## Lipopolysaccharide heptosyltransferase 2 (waaF), Escherichia coli

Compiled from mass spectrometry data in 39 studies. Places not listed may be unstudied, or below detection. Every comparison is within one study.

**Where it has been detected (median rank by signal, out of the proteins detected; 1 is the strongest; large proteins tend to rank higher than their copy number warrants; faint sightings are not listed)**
- cultured cells (Escherichia coli with Escherichia virus T7) — rank 1000 of 2700 (1 study)
- biofilm — rank 1100 of 2100 (2 studies, 960 to 1100)
- cultured cells — rank 1100 of 2000 (33 studies, middle half 890 to 1200)
- cultured cells (Escherichia coli with Escherichia phage hildybeyeler) — rank 1400 of 2400 (1 study)

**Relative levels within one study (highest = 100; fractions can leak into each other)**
- fractions of cultured cells: membrane vesicles, gradient fraction 3 100, membrane vesicles, gradient fraction 4 98, membrane vesicles, gradient fraction 2 96, membrane vesicles, gradient fraction 5 80, down to membrane vesicles, gradient fraction 8 46

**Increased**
- 90 min outgrowth vs stationary phase (0 min) [Escherichia coli K-12 cells growing in LB]: 2.4× (n=2)
- lon E240K suppressor vs rnpA49 parent, both at 40 C [Escherichia coli K-12 MG1655 cultures]: 1.6× (n=2)
- 5x rnpA49 amplification vs rnpA49 parent, both at 30 C [Escherichia coli K-12 MG1655 cultures]: 1.3× (n=2)
- 5x rnpA49 amplification vs rnpA49 parent, both at 40 C [Escherichia coli K-12 MG1655 cultures]: 1.8× (n=2)

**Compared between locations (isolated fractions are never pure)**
- Tris/Triton X-100-soluble fraction vs Tris-soluble fraction [Escherichia coli K-12 MG1655 cells grown in LB to early stationary phase]: quantified only in Triton-soluble (n=3)
- Tris/SDS-soluble fraction vs Tris-soluble fraction [Escherichia coli K-12 MG1655 cells grown in LB to early stationary phase]: quantified only in SDS-soluble (n=3)